SM 18:1;O2/14:0

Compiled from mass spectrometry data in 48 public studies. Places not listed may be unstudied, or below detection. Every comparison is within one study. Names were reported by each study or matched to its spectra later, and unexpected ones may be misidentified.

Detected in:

  blood plasma (Homo sapiens)  8 studies
  liver (Mus musculus)  5 studies
  blood plasma (Mus musculus)  3 studies
  blood serum (Homo sapiens)  2 studies
  feces (Homo sapiens)  2 studies
  cecal contents (Mus musculus)  2 studies
  cerebral cortex (Mus musculus)  2 studies
  larva (Danio rerio)  1 study
  HEK293 cells (Homo sapiens)  1 study
  MDA-MB-468 cells (Homo sapiens)  1 study
  subcutaneous adipose tissue (Homo sapiens)  1 study
  visceral adipose tissue (Homo sapiens)  1 study
  SKOV3IP1 cells (Homo sapiens)  1 study
  liver (Homo sapiens)  1 study
  urine (Homo sapiens)  1 study
  dermal fibroblasts (Homo sapiens)  1 study
  Jurkat cells (Homo sapiens)  1 study
  activated T cell blasts (Homo sapiens)  1 study
  HOG cells (Homo sapiens)  1 study
  bone (Homo sapiens)  1 study
  brain organoids (Homo sapiens)  1 study
  superior frontal grey matter (Homo sapiens)  1 study
  superior frontal white matter (Homo sapiens)  1 study
  superior parietal grey matter (Homo sapiens)  1 study
  superior parietal white matter (Homo sapiens)  1 study
  MCF-7 cells (Homo sapiens)  1 study
  T-47D cells (Homo sapiens)  1 study
  A549 cells (Homo sapiens)  1 study
  glioblastoma stem cells (Homo sapiens)  1 study
  brain (Mesocricetus auratus)  1 study
  C2C12 cells (Mus musculus)  1 study
  small intestine (Mus musculus)  1 study
  epididymal adipose tissue (Mus musculus)  1 study
  skeletal muscle (Mus musculus)  1 study
  cecum (Mus musculus)  1 study
  cecum (Mus musculus with Bacteroides thetaiotaomicron)  1 study
  bone marrow-derived macrophages (Mus musculus)  1 study
  liver tumor (Mus musculus)  1 study
  lung (Mus musculus)  1 study
  lung (Mus musculus with Mycobacterium tuberculosis)  1 study
  blood serum (Mus musculus)  1 study
  feces (Mus musculus)  1 study
  CD4+ T cells (Mus musculus)  1 study
  portal vein plasma (Mus musculus)  1 study
  spleen (Myotis lucifugus)  1 study
  spleen (Myotis lucifugus with Pseudogymnoascus destructans)  1 study
  white adipose tissue (Myotis lucifugus)  1 study
  adult female worms (Schistosoma mansoni)  1 study
  feces (microbial community with Homo sapiens)  1 study

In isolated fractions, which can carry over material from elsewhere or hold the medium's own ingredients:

  corpus luteum, lipid droplets (Bos taurus)  1 study
  SH-SY5Y cells, endolysosomes (Homo sapiens)  1 study
  U2OS cells, mitochondria (Homo sapiens)  1 study
  U2OS cells, SMA-solubilized mitochondrial membranes (Homo sapiens)  1 study

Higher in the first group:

  doxycycline vs no doxycycline, luciferase construct — human A549 lung cancer cells with doxycycline-inducible NRF2 shRNA and rescue construct — 1.5x (n=4)
  pansteatitis vs healthy, in males — adipose tissue of wild-caught male Mozambique tilapia from Loskop Dam — 4.4x (n=9)
  high-fat diet with placebo vs chow diet — plasma of C57BL/6J mice from Jackson Laboratory — 3.1x (n=3)
  high-fat diet with placebo vs chow diet — plasma of 129S1/SvImJ mice from Jackson Laboratory — 2.8x (n=4)
  high-fat diet with placebo vs chow diet — plasma of 129S6/SvEvTac mice from Taconic Farms — 3.4x (n=4)
  low-fiber purified diet vs chow, both with anti-PD-1 — serum of female C57BL/6J mice bearing subcutaneous tumors — 2.2x (n=8)
  acetylated LDL preload vs untreated — bone marrow-derived macrophages from male C57BL/6J mice — 7.4x (n=4)
  TLR2 ligand (48 h) vs untreated — bone marrow-derived macrophages from male C57BL/6J mice — 2x (n=4)
  TLR7 ligand (48 h) vs untreated — bone marrow-derived macrophages from male C57BL/6J mice — 2.2x (n=4)
  TLR9 ligand (48 h) vs untreated — bone marrow-derived macrophages from male C57BL/6J mice — 2.5x (n=4)
  TLR7 ligand (24 h) vs untreated — bone marrow-derived macrophages differentiated in culture from C57BL/6J mice — 1.5x (n=4)
  TLR7 ligand (48 h) vs untreated — bone marrow-derived macrophages differentiated in culture from C57BL/6J mice — 1.7x (n=4)
  TLR9 ligand (48 h) vs untreated — bone marrow-derived macrophages differentiated in culture from C57BL/6J mice — 1.5x (n=4)
  TLR3 ligand (48 h) vs untreated, TRIF knockout — bone marrow-derived macrophages from C57BL/6J mice — 1.8x (n=4)
  TLR2 ligand (48 h) vs untreated — bone marrow-derived macrophages from C57BL/6J mice — 1.6x (n=4)
  TLR7 ligand (48 h) vs untreated — bone marrow-derived macrophages from C57BL/6J mice — 1.6x (n=4)
  TLR4 ligand plus interferon-gamma vs untreated — bone marrow-derived macrophages from C57BL/6J mice, wild-type — 1.6x (n=4)
  metronidazole vs placebo, both on high-fat diet — cecal contents of C57BL/6J mice — 4.8x (n=4)
  vancomycin vs placebo, both on high-fat diet — cecal contents of C57BL/6J mice — 9.9x (n=4)

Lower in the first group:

  vegan diet vs omnivore diet, day 5 — blood plasma of healthy adult volunteers — 1.7x (n=9)
  TLR4 ligand (48 h) vs no ligand, both preloaded with acetylated LDL — bone marrow-derived macrophages from male C57BL/6J mice — 1.6x (n=4)
  high-fat diet (placebo water) vs chow diet — cecal contents of 129S6/SvEvTac mice — 18x (n=4)
  vegan diet vs omnivore diet — stool of healthy adult volunteers — 4.5x (n=8)
  age 2 months vs birth — feces of infants and young children — 3.2x (n=40)
  age 24 months vs birth — feces of infants and young children — 3.3x (n=40)
  CMPD1 (25 µM, 14 days) persister cells vs untreated parent cells — human RKI1 patient-derived glioblastoma stem cells — 13x (n=3)